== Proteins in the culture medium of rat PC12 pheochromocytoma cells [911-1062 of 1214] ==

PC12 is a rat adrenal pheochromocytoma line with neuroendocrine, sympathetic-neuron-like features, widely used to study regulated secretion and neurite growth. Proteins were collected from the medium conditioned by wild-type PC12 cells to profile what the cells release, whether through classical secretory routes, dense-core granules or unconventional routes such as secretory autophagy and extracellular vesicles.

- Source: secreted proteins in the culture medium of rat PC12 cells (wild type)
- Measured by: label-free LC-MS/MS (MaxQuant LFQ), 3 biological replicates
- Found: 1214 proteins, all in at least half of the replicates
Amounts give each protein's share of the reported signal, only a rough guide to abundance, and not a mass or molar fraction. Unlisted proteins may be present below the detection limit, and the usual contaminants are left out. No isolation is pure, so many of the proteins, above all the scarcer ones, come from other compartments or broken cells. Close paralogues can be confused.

- Nol3 Nucleolar protein 3 [63 ppm, known location: cytoplasm and mitochondrion]
- Ssr1 Translocon-associated protein subunit alpha [63 ppm, detected in 2 of 3, known location: endoplasmic reticulum]
- Far1 Fatty acyl-CoA reductase 1 [63 ppm, known location: peroxisome]
- Echdc1 Ethylmalonyl-CoA decarboxylase [63 ppm, known location: cytoplasm and cytosol]
- Eif1a Eukaryotic translation initiation factor 1A [63 ppm, detected in 2 of 3, known location: cytoplasm]
- Plcb3 1-phosphatidylinositol 4,5-bisphosphate phosphodiesterase beta-3 [62 ppm, known location: cytoplasm and membrane]
- Sarnp SAP domain-containing ribonucleoprotein [62 ppm, known location: nucleus]
- Ada Adenosine deaminase [62 ppm, detected in 2 of 3, known location: cell membrane and cell junction]
- Acp5 Tartrate-resistant acid phosphatase type 5 [62 ppm, known location: lysosome]
- Tjp1 Tight junction protein ZO-1 [62 ppm, known location: cell membrane and cell junction]
- Rgs7 Regulator of G-protein signaling 7 [62 ppm, detected in 2 of 3, known location: cytoplasm and cytosol]
- Tmem132a Transmembrane protein 132A [61 ppm, known location: Golgi and endoplasmic reticulum]
- Rps10 Small ribosomal subunit protein eS10 [61 ppm, known location: cytoplasm and nucleus]
- Vapa Vesicle-associated membrane protein-associated protein A [61 ppm, detected in 2 of 3, known location: endoplasmic reticulum and cell membrane]
- Acaa2 3-ketoacyl-CoA thiolase, mitochondrial [60 ppm, detected in 2 of 3, known location: mitochondrion]
- Ppp6c Serine/threonine-protein phosphatase 6 catalytic subunit [60 ppm, known location: mitochondrion and cytoplasm]
- Opa1 Dynamin-like GTPase OPA1, mitochondrial [60 ppm, known location: mitochondrion]
- Cdc42bpb Serine/threonine-protein kinase MRCK beta [60 ppm, known location: cytoplasm and cell membrane]
- Cd47 Leukocyte surface antigen CD47 [59 ppm, known location: cell membrane]
- Ppt1 Palmitoyl-protein thioesterase 1 [59 ppm, detected in 2 of 3, known location: lysosome and secreted]
- Snap91 Clathrin coat assembly protein AP180 [59 ppm, detected in 2 of 3, known location: cell membrane and membrane]
- Rnmt mRNA cap guanine-N(7) methyltransferase [59 ppm, known location: nucleus]
- Ecm1 Extracellular matrix protein 1 [58 ppm, detected in 2 of 3, known location: secreted and extracellular space]
- Abcb6 ATP-binding cassette sub-family B member 6 [58 ppm, known location: cell membrane and mitochondrion]
- Acadm Medium-chain specific acyl-CoA dehydrogenase, mitochondrial [58 ppm, detected in 2 of 3, known location: mitochondrion]
- Tuba1c Tubulin alpha-1C chain [57 ppm, detected in 2 of 3, known location: cytoplasm and cytoskeleton]
- Rpl34 Large ribosomal subunit protein eL34 [57 ppm, known location: cytoplasm and cytosol]
- Cops2 COP9 signalosome complex subunit 2 [57 ppm, known location: cytoplasm and nucleus]
- Ache Acetylcholinesterase [57 ppm, detected in 2 of 3, known location: synapse and secreted]
- Aarsd1 Alanyl-tRNA editing protein Aarsd1 [57 ppm, known location: cytoplasm]
- Rpl35a Large ribosomal subunit protein eL33 [57 ppm, known location: cytoplasm]
- Acot2 Acyl-coenzyme A thioesterase 2, mitochondrial [57 ppm, known location: mitochondrion]
- Sdhb Succinate dehydrogenase [ubiquinone] iron-sulfur subunit, mitochondrial [57 ppm, known location: mitochondrion]
- Aimp2 Aminoacyl tRNA synthase complex-interacting multifunctional protein 2 [56 ppm, detected in 2 of 3, known location: cytoplasm and cytosol]
- Lrrfip2 Leucine-rich repeat flightless-interacting protein 2 [56 ppm]
- Dlg1 Disks large homolog 1 [56 ppm, known location: cell membrane and basolateral cell membrane]
- Etfdh Electron transfer flavoprotein-ubiquinone oxidoreductase, mitochondrial [56 ppm, known location: mitochondrion]
- Pdxp Chronophin [56 ppm, known location: cytoplasm and cytosol]
- Abcd3 ATP-binding cassette sub-family D member 3 [56 ppm, detected in 2 of 3, known location: peroxisome]
- Adgrl2 Adhesion G protein-coupled receptor L2 [56 ppm, known location: postsynaptic cell membrane]
- Csnk2a1 Casein kinase II subunit alpha [55 ppm, detected in 2 of 3, known location: nucleus]
- Fubp1 Far upstream element-binding protein 1 [55 ppm, known location: nucleus]
- Shtn1 Shootin-1 [55 ppm, known location: perikaryon and cell projection]
- Pacsin1 Protein kinase C and casein kinase substrate in neurons protein 1 [55 ppm, known location: cytoplasm and cell projection]
- Scarb2 Lysosome membrane protein 2 [55 ppm, detected in 2 of 3, known location: lysosome]
- Gna11 Guanine nucleotide-binding protein subunit alpha-11 [55 ppm, known location: cell membrane and cytoplasm]
- Hexb Beta-hexosaminidase subunit beta [55 ppm, detected in 2 of 3, known location: lysosome and cytoplasmic vesicle]
- Mink1 Misshapen-like kinase 1 [55 ppm, known location: cytoplasm and postsynaptic density]
- Chordc1 Cysteine and histidine-rich domain-containing protein 1 [54 ppm]
- Ndrg4 Protein NDRG4 [53 ppm, detected in 2 of 3, known location: cytoplasm and cytosol]
- Uso1 General vesicular transport factor p115 [53 ppm, known location: cytoplasm and cytosol]
- Napb Beta-soluble NSF attachment protein [53 ppm, known location: membrane]
- Ptgr2 Prostaglandin reductase 2 [53 ppm, known location: cytoplasm]
- Ndufa9 NADH dehydrogenase [ubiquinone] 1 alpha subcomplex subunit 9, mitochondrial [52 ppm, known location: mitochondrion]
- Eif4a3 Eukaryotic initiation factor 4A-III [52 ppm, detected in 2 of 3, known location: nucleus and cytoplasm]
- Acsl5 Long-chain-fatty-acid--CoA ligase 5 [52 ppm, detected in 2 of 3, known location: mitochondrion and endoplasmic reticulum]
- Bpnt1 3'(2'),5'-bisphosphate nucleotidase 1 [52 ppm, detected in 2 of 3]
- Rps23 Small ribosomal subunit protein uS12 [51 ppm, detected in 2 of 3, known location: cytoplasm and cytosol]
- Qars1 Glutamine--tRNA ligase [51 ppm, known location: cytoplasm and cytosol]
- Acaa1a/Acaa1b 3-ketoacyl-CoA thiolase A, peroxisomal [51 ppm, known location: peroxisome]
- Psip1 PC4 and SFRS1-interacting protein [51 ppm, known location: nucleus]
- Ctps2 CTP synthase 2 [51 ppm]
- Ykt6 Synaptobrevin homolog YKT6 [50 ppm, known location: cytoplasm and cytosol]
- Sec31a Protein transport protein Sec31A [50 ppm, known location: cytoplasm and cytoplasmic vesicle]
- Atp6ap1 V-type proton ATPase subunit S1 [50 ppm, detected in 2 of 3, known location: endoplasmic reticulum and cytoplasmic vesicle]
- Mgat1 Alpha-1,3-mannosyl-glycoprotein 2-beta-N-acetylglucosaminyltransferase [50 ppm, known location: Golgi and cytoplasm]
- Atp7a Copper-transporting ATPase 1 [50 ppm, known location: Golgi and cell membrane]
- Coro1a Coronin-1A [49 ppm, known location: cytoplasm and cytoskeleton]
- Rasa1 Ras GTPase-activating protein 1 [49 ppm, detected in 2 of 3, known location: cytoplasm]
- Fam3c Protein FAM3C [49 ppm, known location: secreted and cytoplasmic vesicle]
- Cyb5a Cytochrome b5 [49 ppm, known location: endoplasmic reticulum and microsome membrane]
- Syn1 Synapsin-1 [49 ppm, known location: synapse and Golgi]
- Erap1 Endoplasmic reticulum aminopeptidase 1 [49 ppm, known location: endoplasmic reticulum]
- Snx1 Sorting nexin-1 [49 ppm, detected in 2 of 3, known location: endosome membrane and Golgi]
- Rab18 Ras-related protein Rab-18 [48 ppm, known location: endoplasmic reticulum and Golgi]
- Hgs Hepatocyte growth factor-regulated tyrosine kinase substrate [48 ppm, known location: cytoplasm and early endosome membrane]
- Coro1b Coronin-1B [48 ppm, known location: cytoplasm and cytoskeleton]
- Ssb Lupus La protein homolog [47 ppm, detected in 2 of 3, known location: nucleus]
- Furin Furin [47 ppm, known location: Golgi and cell membrane]
- Fam234a Protein FAM234A [47 ppm, known location: membrane]
- Atrn Attractin [46 ppm, known location: cell membrane and secreted]
- Niban2 Protein Niban 2 [46 ppm, known location: cytoplasm and cytosol]
- Rab27a Ras-related protein Rab-27A [46 ppm, known location: membrane and melanosome]
- Eif5 Eukaryotic translation initiation factor 5 [46 ppm, known location: cytoplasm]
- Lancl1 Glutathione S-transferase LANCL1 [46 ppm, known location: cytoplasm and cell membrane]
- Mpp2 MAGUK p55 subfamily member 2 [46 ppm, known location: cell projection and dendrite]
- Unc5b Netrin receptor UNC5B [46 ppm, detected in 2 of 3, known location: cell membrane and membrane raft]
- Suclg1 Succinate--CoA ligase [ADP/GDP-forming] subunit alpha, mitochondrial [46 ppm, detected in 2 of 3, known location: mitochondrion]
- Bcam Basal cell adhesion molecule [46 ppm, known location: cell membrane]
- Rab3d GTP-binding protein Rab-3D [45 ppm, known location: cell membrane]
- Ptgr1 Prostaglandin reductase 1 [45 ppm, detected in 2 of 3, known location: cytoplasm]
- Cnbp CCHC-type zinc finger nucleic acid binding protein [45 ppm, known location: nucleus and cytoplasm]
- Gphn Gephyrin [45 ppm, known location: postsynaptic cell membrane and cell membrane]
- Clip2 CAP-Gly domain-containing linker protein 2 [45 ppm, known location: cytoplasm and cytoskeleton]
- Atp2b2 Plasma membrane calcium-transporting ATPase 2 [45 ppm, detected in 2 of 3, known location: cell membrane and synapse]
- Cyp20a1 Cytochrome P450 20A1 [45 ppm, known location: membrane]
- Naxe NAD(P)H-hydrate epimerase [45 ppm, known location: mitochondrion and secreted]
- Gfpt1/Gfpt2 Glutamine--fructose-6-phosphate aminotransferase [isomerizing] 1 [44 ppm, detected in 2 of 3]
- Pip4p1 Type 1 phosphatidylinositol 4,5-bisphosphate 4-phosphatase [44 ppm, known location: late endosome membrane and lysosome]
- Eloc Elongin-C [44 ppm, known location: nucleus]
- Gdpd1 Lysophospholipase D GDPD1 [44 ppm, known location: cytoplasm and membrane]
- Srprb Signal recognition particle receptor subunit beta [43 ppm, detected in 2 of 3, known location: endoplasmic reticulum]
- Elp1 Elongator complex protein 1 [43 ppm, known location: cytoplasm and nucleus]
- Adam10 Disintegrin and metalloproteinase domain-containing protein 10 [43 ppm, detected in 2 of 3, known location: cell membrane and Golgi]
- Ciapin1 Anamorsin [43 ppm, detected in 2 of 3, known location: cytoplasm and nucleus]
- Prune2 Protein prune homolog 2 [43 ppm, known location: cytoplasm]
- Bcat2 Branched-chain-amino-acid aminotransferase, mitochondrial [43 ppm, detected in 2 of 3, known location: mitochondrion]
- Arhgef1 Rho guanine nucleotide exchange factor 1 [43 ppm, known location: cytoplasm and membrane]
- Atl3 Atlastin-3 [43 ppm, known location: endoplasmic reticulum]
- Stoml2 Stomatin-like protein 2, mitochondrial [43 ppm, known location: cell membrane and mitochondrion]
- Cdk5 Cyclin-dependent kinase 5 [43 ppm, known location: cytoplasm and nucleus]
- Ehd3 EH domain-containing protein 3 [43 ppm, known location: recycling endosome membrane and cell membrane]
- Ogt UDP-N-acetylglucosamine--peptide N-acetylglucosaminyltransferase 110 kDa subunit [42 ppm, known location: cytoplasm and nucleus]
- Nampt Nicotinamide phosphoribosyltransferase [42 ppm, detected in 2 of 3, known location: nucleus and cytoplasm]
- Nudt5 ADP-sugar pyrophosphatase [42 ppm, known location: nucleus]
- Spp2 Secreted phosphoprotein 24 [41 ppm, detected in 2 of 3, known location: secreted]
- Cul5 Cullin-5 [41 ppm, known location: nucleus]
- Sccpdh Saccharopine dehydrogenase-like oxidoreductase [41 ppm, detected in 2 of 3]
- Rps21 Small ribosomal subunit protein eS21 [41 ppm, detected in 2 of 3, known location: cytoplasm and cytosol]
- Uba5 Ubiquitin-like modifier-activating enzyme 5 [41 ppm, detected in 2 of 3, known location: cytoplasm and nucleus]
- Stk24 Serine/threonine-protein kinase 24 [41 ppm, detected in 2 of 3, known location: cytoplasm and nucleus]
- Pard3 Partitioning defective 3 homolog [41 ppm, known location: cytoplasm and endomembrane system]
- Atp5f1e ATP synthase F(1) complex subunit epsilon, mitochondrial [41 ppm, detected in 2 of 3, known location: mitochondrion]
- Eif2b4 Translation initiation factor eIF2B subunit delta [41 ppm, known location: cytoplasm and cytosol]
- Rpl37a Large ribosomal subunit protein eL43 [40 ppm, known location: cytoplasm]
- Cnrip1 CB1 cannabinoid receptor-interacting protein 1 [40 ppm, detected in 2 of 3]
- Ckmt1 Creatine kinase U-type, mitochondrial [40 ppm, detected in 2 of 3, known location: mitochondrion]
- Loxl2 Lysyl oxidase homolog 2 [40 ppm, known location: secreted and extracellular space]
- Vac14 Protein VAC14 homolog [40 ppm, known location: endosome membrane and microsome membrane]
- Cdc42bpa Serine/threonine-protein kinase MRCK alpha [40 ppm, known location: cytoplasm and cell projection]
- Prpsap2 Phosphoribosyl pyrophosphate synthase-associated protein 2 [40 ppm, detected in 2 of 3]
- Rpl38 Large ribosomal subunit protein eL38 [40 ppm, known location: cytoplasm]
- Tmod2 Tropomodulin-2 [40 ppm, known location: cytoplasm and cytoskeleton]
- Hspa1b/Hspa1a Heat shock 70 kDa protein 1B [39 ppm, known location: cytoplasm and cytoskeleton]
- Emc2 ER membrane protein complex subunit 2 [39 ppm, known location: endoplasmic reticulum]
- Dkc1 H/ACA ribonucleoprotein complex subunit DKC1 [39 ppm, known location: nucleus and nucleolus]
- Sirt5 NAD-dependent protein deacylase sirtuin-5, mitochondrial [39 ppm, detected in 2 of 3, known location: mitochondrion and cytoplasm]
- Slc39a6 Zinc transporter ZIP6 [39 ppm, known location: cell membrane and cell projection]
- Eif3h Eukaryotic translation initiation factor 3 subunit H [38 ppm, detected in 2 of 3, known location: cytoplasm]
- Psmb8 Proteasome subunit beta type-8 [38 ppm, detected in 2 of 3, known location: cytoplasm and nucleus]
- Pcyt2 Ethanolamine-phosphate cytidylyltransferase [37 ppm, detected in 2 of 3]
- Plcd1 1-phosphatidylinositol 4,5-bisphosphate phosphodiesterase delta-1 [37 ppm]
- Mapk9/Mapk10 Mitogen-activated protein kinase 9 [37 ppm, known location: cytoplasm and nucleus]
- Stx1b Syntaxin-1B [37 ppm, detected in 2 of 3, known location: membrane]
- Cmpk1 UMP-CMP kinase [36 ppm, detected in 2 of 3, known location: nucleus and cytoplasm]
- Arsb Arylsulfatase B [36 ppm, detected in 2 of 3, known location: lysosome and cell surface]
- Ciao1 Probable cytosolic iron-sulfur protein assembly protein CIAO1 [36 ppm, known location: cytoplasm]
- Vps52 Vacuolar protein sorting-associated protein 52 homolog [35 ppm, known location: Golgi and endosome membrane]
- Acbd3 Golgi resident protein GCP60 [35 ppm, known location: Golgi and mitochondrion]
- Nup155 Nuclear pore complex protein Nup155 [34 ppm, known location: nucleus and nuclear pore complex]
- Exoc4 Exocyst complex component 4 [34 ppm, known location: midbody and midbody ring]
- Tiprl TIP41-like protein [34 ppm, known location: cytoplasm]